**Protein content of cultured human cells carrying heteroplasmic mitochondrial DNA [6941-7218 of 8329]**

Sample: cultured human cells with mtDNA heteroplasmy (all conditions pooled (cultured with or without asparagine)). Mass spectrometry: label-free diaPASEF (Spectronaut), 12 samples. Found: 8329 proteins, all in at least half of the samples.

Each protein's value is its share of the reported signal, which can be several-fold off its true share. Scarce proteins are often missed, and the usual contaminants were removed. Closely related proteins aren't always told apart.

6941. MSL2, E3 ubiquitin-protein ligase MSL2	7.8 ppm
6942. CYP1A1, Cytochrome P450 1A1	7.8 ppm
6943. UBXN2B, UBX domain-containing protein 2B	7.8 ppm
6944. ZNF451, E3 SUMO-protein ligase ZNF451	7.8 ppm
6945. COPS9, COP9 signalosome complex subunit 9	7.8 ppm
6946. ARSK, Arylsulfatase K	7.8 ppm
6947. GFER, FAD-linked sulfhydryl oxidase ALR	7.8 ppm
6948. PRKRIP1, PRKR-interacting protein 1	7.8 ppm
6949. FADD, FAS-associated death domain protein	7.8 ppm
6950. TMEM39B, Transmembrane protein 39B	7.8 ppm
6951. TAF1B, TATA box-binding protein-associated factor RNA polymerase I subunit B	7.8 ppm
6952. SESTD1, SEC14 domain and spectrin repeat-containing protein 1	7.8 ppm
6953. IGSF3, Immunoglobulin superfamily member 3	7.8 ppm
6954. RBM4B, RNA-binding protein 4B	7.7 ppm
6955. RAB9B, Ras-related protein Rab-9B	7.7 ppm, found in 11 of 12
6956. BBC3, Bcl-2-binding component 3, isoforms 1/2	7.7 ppm, found in 11 of 12
6957. CCDC120, Coiled-coil domain-containing protein 120	7.7 ppm
6958. CABLES1, CDK5 and ABL1 enzyme substrate 1	7.7 ppm
6959. KHNYN, Protein KHNYN	7.7 ppm
6960. WIPI2, WD repeat domain phosphoinositide-interacting protein 2	7.7 ppm
6961. RIMS1, Regulating synaptic membrane exocytosis protein 1	7.7 ppm
6962. DAP, Death-associated protein 1	7.7 ppm, found in 11 of 12
6963. MAML2, Mastermind-like protein 2	7.7 ppm
6964. PEX5, Peroxisomal targeting signal 1 receptor	7.7 ppm
6965. FASTKD1, FAST kinase domain-containing protein 1, mitochondrial	7.7 ppm
6966. ROGDI, Protein rogdi homolog	7.7 ppm
6967. EVC, EvC complex member EVC	7.7 ppm
6968. PPIP5K1, Inositol hexakisphosphate and diphosphoinositol-pentakisphosphate kinase 1	7.7 ppm, found in 11 of 12
6969. FAM234B, Protein FAM234B	7.7 ppm, found in 11 of 12
6970. SLC35D2, Nucleotide sugar transporter SLC35D2	7.7 ppm
6971. GSTM3, Glutathione S-transferase Mu 3	7.7 ppm
6972. ZFYVE1, Zinc finger FYVE domain-containing protein 1	7.7 ppm
6973. TADA2A, Transcriptional adapter 2-alpha	7.6 ppm
6974. HGFAC, Hepatocyte growth factor activator serine protease	7.6 ppm
6975. PPP1R13B, Protein phosphatase 1 regulatory subunit 13B	7.6 ppm
6976. COL6A1, Collagen alpha-1(VI) chain	7.6 ppm
6977. ASPM, Abnormal spindle-like microcephaly-associated protein	7.6 ppm
6978. PRKAR1B, cAMP-dependent protein kinase type I-beta regulatory subunit	7.6 ppm
6979. USP22, Ubiquitin carboxyl-terminal hydrolase 22	7.6 ppm
6980. RIPK2, Receptor-interacting serine/threonine-protein kinase 2	7.6 ppm
6981. CEP78, Centrosomal protein of 78 kDa	7.6 ppm
6982. DDHD1, Phospholipase DDHD1	7.6 ppm, found in 10 of 12
6983. CCDC71L, Coiled-coil domain-containing protein 71L	7.6 ppm
6984. SENP6, Sentrin-specific protease 6	7.6 ppm
6985. CNTROB, Centrobin	7.6 ppm
6986. FBXL4, F-box/LRR-repeat protein 4	7.6 ppm
6987. YY1AP1, YY1-associated protein 1	7.6 ppm
6988. TCTN3, Tectonic-3	7.6 ppm
6989. TFE3, Transcription factor E3	7.6 ppm, found in 10 of 12
6990. PGAP6, Post-GPI attachment to proteins factor 6	7.6 ppm, found in 11 of 12
6991. NEK6, Serine/threonine-protein kinase Nek6	7.6 ppm
6992. SPHK1, Sphingosine kinase 1	7.6 ppm
6993. TRIM2, Tripartite motif containing 2	7.6 ppm
6994. SMIM13, Small integral membrane protein 13	7.6 ppm
6995. MTRF1L, Peptide chain release factor 1-like, mitochondrial	7.6 ppm
6996. B3GALNT1, UDP-GalNAc:beta-1,3-N-acetylgalactosaminyltransferase 1	7.6 ppm
6997. ARHGEF10L, Rho guanine nucleotide exchange factor 10-like protein	7.6 ppm
6998. SMG5, Nonsense-mediated mRNA decay factor SMG5	7.6 ppm
6999. SIDT2, SID1 transmembrane family member 2	7.6 ppm
7000. ETNK1, Ethanolamine kinase 1	7.6 ppm
7001. NDUFB1, NADH dehydrogenase [ubiquinone] 1 beta subcomplex subunit 1	7.6 ppm
7002. ACSS2, Acetyl-coenzyme A synthetase, cytoplasmic	7.6 ppm
7003. FAM20B, Glycosaminoglycan xylosylkinase	7.5 ppm
7004. PFKFB4, 6-phosphofructo-2-kinase/fructose-2,6-bisphosphatase 4	7.5 ppm, found in 9 of 12
7005. FAM171A2, Protein FAM171A2	7.5 ppm
7006. CASTOR2, Cytosolic arginine sensor for mTORC1 subunit 2	7.5 ppm
7007. ZNF280C, Zinc finger protein 280C	7.5 ppm
7008. PLSCR4, Phospholipid scramblase 4	7.5 ppm
7009. MAP3K2, Mitogen-activated protein kinase kinase kinase 2	7.5 ppm
7010. PLEKHF1, Pleckstrin homology domain-containing family F member 1	7.5 ppm
7011. THBS4, Thrombospondin-4	7.5 ppm
7012. WDR81, WD repeat-containing protein 81	7.5 ppm
7013. SNRNP35, U11/U12 small nuclear ribonucleoprotein 35 kDa protein	7.5 ppm
7014. CYRIA, CYFIP-related Rac1 interactor A	7.5 ppm
7015. GRK2, Beta-adrenergic receptor kinase 1	7.5 ppm
7016. SLC36A4, Neutral amino acid uniporter 4	7.5 ppm
7017. GMIP, GEM-interacting protein	7.5 ppm
7018. GMPR, GMP reductase 1	7.5 ppm
7019. MITD1, MIT domain-containing protein 1	7.5 ppm
7020. HECTD4, HECT domain E3 ubiquitin protein ligase 4	7.5 ppm
7021. SHPK, Sedoheptulokinase	7.5 ppm
7022. INSYN2B, Protein INSYN2B	7.5 ppm
7023. CACHD1, VWFA and cache domain-containing protein 1	7.5 ppm
7024. L1CAM, Neural cell adhesion molecule L1	7.5 ppm
7025. DENND1A, DENN domain-containing protein 1A	7.5 ppm
7026. DOCK10, Dedicator of cytokinesis protein 10	7.5 ppm
7027. RNF41, E3 ubiquitin-protein ligase NRDP1	7.5 ppm
7028. NUDT8, Mitochondrial coenzyme A diphosphatase NUDT8	7.5 ppm
7029. SEMA4B, Semaphorin-4B	7.5 ppm
7030. VPS54, Vacuolar protein sorting-associated protein 54	7.5 ppm
7031. CDAN1, Codanin-1	7.5 ppm
7032. EXTL3, Exostosin-like 3	7.5 ppm
7033. NKIRAS2, NF-kappa-B inhibitor-interacting Ras-like protein 2	7.5 ppm, found in 11 of 12
7034. DERPC, Decreased expression in renal and prostate cancer protein	7.4 ppm
7035. C1QTNF3, Complement C1q tumor necrosis factor-related protein 3	7.4 ppm
7036. AADAT, Kynurenine/alpha-aminoadipate aminotransferase, mitochondrial	7.4 ppm, found in 11 of 12
7037. CCDC71, Coiled-coil domain-containing protein 71	7.4 ppm
7038. PIK3R2, Phosphatidylinositol 3-kinase regulatory subunit beta	7.4 ppm
7039. MAPKAP1, Target of rapamycin complex 2 subunit MAPKAP1	7.4 ppm
7040. KBTBD4, Kelch repeat and BTB domain-containing protein 4	7.4 ppm
7041. SCAI, Protein SCAI	7.4 ppm
7042. TNS2, Tensin-2	7.4 ppm
7043. IFT80, Intraflagellar transport protein 80 homolog	7.4 ppm
7044. TFPT, TCF3 fusion partner	7.4 ppm
7045. POLE4, DNA polymerase epsilon subunit 4	7.4 ppm
7046. TTC9C, Tetratricopeptide repeat protein 9C	7.4 ppm, found in 11 of 12
7047. UBAP1, Ubiquitin-associated protein 1	7.4 ppm
7048. FBXO42, F-box only protein 42	7.4 ppm
7049. PEX2, Peroxisome biogenesis factor 2	7.4 ppm
7050. KNL1, Outer kinetochore KNL1 complex subunit KNL1	7.4 ppm, found in 10 of 12
7051. SPAG5, Sperm-associated antigen 5	7.4 ppm
7052. WIPF1, WAS/WASL-interacting protein family member 1	7.4 ppm
7053. SMAD1, Mothers against decapentaplegic homolog 1	7.4 ppm
7054. ATP10D, Phospholipid-transporting ATPase VD	7.4 ppm
7055. BCLAF3, BCLAF1 and THRAP3 family member 3	7.4 ppm
7056. FMN2, Formin-2	7.4 ppm
7057. SAPCD2, Suppressor APC domain-containing protein 2	7.4 ppm, found in 9 of 12
7058. MED26, Mediator of RNA polymerase II transcription subunit 26	7.4 ppm
7059. CCDC14, Coiled-coil domain-containing protein 14	7.4 ppm
7060. TNRC18, Trinucleotide repeat-containing gene 18 protein	7.4 ppm
7061. CCDC117, Coiled-coil domain-containing protein 117	7.4 ppm
7062. CSF1, Macrophage colony-stimulating factor 1	7.4 ppm, found in 11 of 12
7063. MICU3, Calcium uptake protein 3, mitochondrial	7.4 ppm
7064. TRAPPC10, Trafficking protein particle complex subunit 10	7.3 ppm
7065. FAM83D, Protein FAM83D	7.3 ppm
7066. GPATCH11, G patch domain-containing protein 11	7.3 ppm
7067. PALD1, Paladin	7.3 ppm
7068. VRK3, Serine/threonine-protein kinase VRK3	7.3 ppm
7069. CORO1A, Coronin-1A	7.3 ppm
7070. ADCK1, AarF domain-containing protein kinase 1	7.3 ppm
7071. KSR1, Kinase suppressor of Ras 1	7.3 ppm
7072. RNF216, E3 ubiquitin-protein ligase RNF216	7.3 ppm, found in 10 of 12
7073. RERE, Arginine-glutamic acid dipeptide repeats protein	7.3 ppm
7074. C2orf69, Mitochondrial protein C2orf69	7.3 ppm, found in 11 of 12
7075. ZNF496, Zinc finger protein 496	7.3 ppm
7076. LAMTOR4, Ragulator complex protein LAMTOR4	7.3 ppm
7077. SAV1, Protein salvador homolog 1	7.3 ppm
7078. MAPKAPK3, MAP kinase-activated protein kinase 3	7.3 ppm
7079. PRMT6, Protein arginine N-methyltransferase 6	7.3 ppm
7080. LRRC17, Leucine-rich repeat-containing protein 17	7.3 ppm
7081. LIN52, Protein lin-52 homolog	7.3 ppm
7082. NCOA2, Nuclear receptor coactivator 2	7.3 ppm
7083. TTC9, Tetratricopeptide repeat protein 9A	7.3 ppm
7084. KLHL22, Kelch-like protein 22	7.3 ppm
7085. ACYP1, Acylphosphatase-1	7.2 ppm
7086. TIMELESS, Protein timeless homolog	7.2 ppm
7087. ELOVL6, Very long chain fatty acid elongase 6	7.2 ppm
7088. AOC1, Diamine oxidase [copper-containing]	7.2 ppm, found in 9 of 12
7089. TRIM37, E3 ubiquitin-protein ligase TRIM37	7.2 ppm
7090. B4DHD2, cDNA FLJ55458, highly similar to Programmed cell death 6-interacting protein	7.2 ppm, found in 9 of 12
7091. CENPA, Histone H3-like centromeric protein A	7.2 ppm
7092. KBTBD2, Kelch repeat and BTB domain-containing protein 2	7.2 ppm
7093. EPHA4, Ephrin type-A receptor 4	7.2 ppm
7094. ANKRD1, Ankyrin repeat domain-containing protein 1	7.2 ppm
7095. PRR36, Proline-rich protein 36	7.2 ppm
7096. GZF1, GDNF-inducible zinc finger protein 1	7.2 ppm
7097. YOD1, Ubiquitin thioesterase OTU1	7.2 ppm
7098. EVA1B, Protein eva-1 homolog B	7.2 ppm
7099. PLXNB3, Plexin-B3	7.2 ppm
7100. ZNF320, Zinc finger protein 320	7.2 ppm
7101. AGTPBP1, Cytosolic carboxypeptidase 1	7.2 ppm
7102. LYPLAL1, Lysophospholipase-like protein 1	7.2 ppm
7103. GCOM1, DNA-directed RNA polymerase II subunit GRINL1A	7.2 ppm
7104. SZT2, KICSTOR complex protein SZT2	7.2 ppm
7105. TMEM47, Transmembrane protein 47	7.2 ppm
7106. TOP3A, DNA topoisomerase 3-alpha	7.2 ppm
7107. LARGE1, Xylosyl- and glucuronyltransferase LARGE1	7.1 ppm
7108. IFFO1, Non-homologous end joining factor IFFO1	7.1 ppm
7109. GPBP1, Vasculin	7.1 ppm
7110. E2F4, Transcription factor E2F4	7.1 ppm
7111. PTEN, Mitochondrial PTENalpha	7.1 ppm, found in 11 of 12
7112. PRPF40B, Pre-mRNA-processing factor 40 homolog B	7.1 ppm
7113. SCAND1, SCAN domain-containing protein 1	7.1 ppm
7114. CHN1, N-chimaerin	7.1 ppm
7115. PRDM16, Histone-lysine N-methyltransferase PRDM16	7.1 ppm
7116. TRMT61B, tRNA (adenine(58)-N(1))-methyltransferase, mitochondrial	7.1 ppm
7117. TTC14, Tetratricopeptide repeat protein 14	7.1 ppm
7118. PKN3, Serine/threonine-protein kinase N3	7.1 ppm
7119. FBXO21, F-box only protein 21	7.1 ppm
7120. IFT43, Intraflagellar transport protein 43 homolog	7.1 ppm
7121. MTRR, Methionine synthase reductase	7.1 ppm, found in 11 of 12
7122. ING1, Inhibitor of growth protein 1	7.1 ppm
7123. APBA3, Amyloid-beta A4 precursor protein-binding family A member 3	7.1 ppm
7124. ADARB1, Double-stranded RNA-specific editase 1	7.1 ppm
7125. KIFAP3, Kinesin-associated protein 3	7.1 ppm
7126. B4DLC3, Claudin	7.1 ppm
7127. GDPD1, Lysophospholipase D GDPD1	7.1 ppm
7128. SLC19A2, Thiamine transporter 1	7 ppm
7129. NCR3LG1, Natural cytotoxicity triggering receptor 3 ligand 1	7 ppm
7130. HMG20B, SWI/SNF-related matrix-associated actin-dependent regulator of chromatin subfamily E member 1-related	7 ppm
7131. ZEB1, Zinc finger E-box-binding homeobox 1	7 ppm
7132. TRIM41, E3 ubiquitin-protein ligase TRIM41	7 ppm
7133. CARNMT1, Carnosine N-methyltransferase	7 ppm, found in 9 of 12
7134. RFX2, DNA-binding protein RFX2	7 ppm
7135. ATP7B, Copper-transporting ATPase 2	7 ppm, found in 10 of 12
7136. ACTN2, Alpha-actinin-2	7 ppm
7137. FASTK, Fas-activated serine/threonine kinase	7 ppm
7138. RAB33A, Ras-related protein Rab-33A	7 ppm
7139. BRD9, Bromodomain-containing protein 9	7 ppm
7140. HACD4, Very-long-chain (3R)-3-hydroxyacyl-CoA dehydratase 4	7 ppm
7141. ZBTB10, Zinc finger and BTB domain-containing protein 10	7 ppm
7142. CCDC91, Coiled-coil domain-containing protein 91	7 ppm
7143. DYNC2I2, Cytoplasmic dynein 2 intermediate chain 2	7 ppm
7144. DTX2, Probable E3 ubiquitin-protein ligase DTX2	7 ppm
7145. AP5M1, AP-5 complex subunit mu-1	7 ppm, found in 11 of 12
7146. DENND5A, DENN domain-containing protein 5A	7 ppm, found in 11 of 12
7147. Q5PY49, Urokinase plasminogen activator	7 ppm
7148. MINDY2, Ubiquitin carboxyl-terminal hydrolase MINDY-2	7 ppm
7149. GRAMD4, GRAM domain-containing protein 4	7 ppm
7150. HNRNPA1L2, Heterogeneous nuclear ribonucleoprotein A1-like 2	7 ppm
7151. DPP8, Dipeptidyl peptidase 8	7 ppm
7152. SLC31A1, High affinity copper uptake protein 1	7 ppm
7153. TSEN54, tRNA-splicing endonuclease subunit Sen54	7 ppm, found in 11 of 12
7154. SFXN4, Sideroflexin-4	7 ppm
7155. NR2F6, Nuclear receptor subfamily 2 group F member 6	7 ppm
7156. TMEM51, Transmembrane protein 51	7 ppm
7157. FAM133B, Protein FAM133B	6.9 ppm
7158. KLHL20, Kelch-like protein 20	6.9 ppm
7159. SLC35C2, Solute carrier family 35 member C2	6.9 ppm
7160. KCTD14, BTB/POZ domain-containing protein KCTD14	6.9 ppm, found in 9 of 12
7161. DYNLT3, Dynein light chain Tctex-type 3	6.9 ppm
7162. ANKRD44, Serine/threonine-protein phosphatase 6 regulatory ankyrin repeat subunit B	6.9 ppm
7163. PUS3, tRNA pseudouridine(38/39) synthase	6.9 ppm
7164. RABL2A, Rab-like protein 2A	6.9 ppm
7165. PPP2R3A, Serine/threonine-protein phosphatase 2A regulatory subunit B'' subunit alpha	6.9 ppm
7166. KHDC4, KH homology domain-containing protein 4	6.9 ppm
7167. KCNQ5, Potassium voltage-gated channel subfamily KQT member 5	6.9 ppm
7168. GSK3A, Glycogen synthase kinase-3 alpha	6.9 ppm
7169. IREB2, Iron-responsive element-binding protein 2	6.9 ppm
7170. NR2C2AP, Nuclear receptor 2C2-associated protein	6.9 ppm
7171. RAD52, DNA repair protein RAD52 homolog	6.9 ppm
7172. ZNF316, Zinc finger protein 316	6.9 ppm
7173. KAT14, Cysteine-rich protein 2-binding protein	6.9 ppm
7174. C3orf33, Protein C3orf33	6.9 ppm, found in 11 of 12
7175. CIR1, Corepressor interacting with RBPJ 1	6.9 ppm, found in 11 of 12
7176. SLC35A4, SLC35A4 upstream open reading frame protein	6.9 ppm
7177. CREG1, Protein CREG1	6.9 ppm
7178. TOPBP1, DNA topoisomerase 2-binding protein 1	6.9 ppm
7179. ZNF217, Zinc finger protein 217, isoform CRA_b	6.9 ppm
7180. KCTD21, BTB/POZ domain-containing protein KCTD21	6.9 ppm
7181. NCKAP5L, Nck-associated protein 5-like	6.9 ppm
7182. XKR6, XK-related protein 6	6.9 ppm
7183. KDELR2, ER lumen protein-retaining receptor 2	6.9 ppm, found in 11 of 12
7184. MAMDC2, MAM domain-containing protein 2	6.8 ppm
7185. CEP350, Centrosomal protein 350	6.8 ppm
7186. CMBL, Carboxymethylenebutenolidase homolog	6.8 ppm
7187. IFIH1, Interferon-induced helicase C domain-containing protein 1	6.8 ppm, found in 11 of 12
7188. NSUN6, tRNA (cytosine(72)-C(5))-methyltransferase NSUN6	6.8 ppm
7189. GAS2L1, GAS2-like protein 1	6.8 ppm
7190. APCDD1L, Protein APCDD1-like	6.8 ppm, found in 11 of 12
7191. CYB5D2, Neuferricin	6.8 ppm
7192. STK17B, Serine/threonine-protein kinase 17B	6.8 ppm
7193. CUL7, Cullin-7	6.8 ppm
7194. TRIM6-TRIM34, TRIM6-TRIM34 readthrough	6.8 ppm
7195. CENPM, Centromere protein M	6.8 ppm
7196. TBC1D17, TBC1 domain family member 17	6.8 ppm
7197. YJU2B, Probable splicing factor YJU2B	6.8 ppm
7198. RPS6KB1, Ribosomal protein S6 kinase beta-1	6.8 ppm, found in 11 of 12
7199. KDM2B, Lysine-specific demethylase 2B	6.8 ppm
7200. FHIP1B, FHF complex subunit HOOK-interacting protein 1B	6.8 ppm
7201. DCP2, m7GpppN-mRNA hydrolase	6.8 ppm
7202. CHURC1, Protein Churchill	6.8 ppm, found in 10 of 12
7203. SOWAHC, Ankyrin repeat domain-containing protein SOWAHC	6.8 ppm
7204. RHBDD1, Rhomboid-related protein 4	6.8 ppm
7205. ZBED3, Zinc finger BED domain-containing protein 3	6.8 ppm, found in 11 of 12
7206. CUEDC2, CUE domain-containing protein 2	6.8 ppm
7207. SHKBP1, SH3KBP1-binding protein 1	6.8 ppm
7208. ZBTB33, Transcriptional regulator Kaiso	6.8 ppm
7209. MTF2, Metal-response element-binding transcription factor 2	6.8 ppm
7210. TXNL4B, Thioredoxin-like protein 4B	6.8 ppm
7211. NDUFB8, NADH dehydrogenase [ubiquinone] 1 beta subcomplex subunit 8, mitochondrial	6.8 ppm
7212. SH3RF2, E3 ubiquitin-protein ligase SH3RF2	6.8 ppm
7213. COX6C, Cytochrome c oxidase subunit 6C	6.8 ppm
7214. ARID4A, AT-rich interactive domain-containing protein 4A	6.8 ppm
7215. MTRFR, Mitochondrial translation release factor in rescue	6.8 ppm
7216. UMAD1, UBAP1-MVB12-associated (UMA)-domain containing protein 1	6.8 ppm
7217. CCDC85A, Coiled-coil domain-containing protein 85A	6.8 ppm
7218. Q59E97, Galectin	6.8 ppm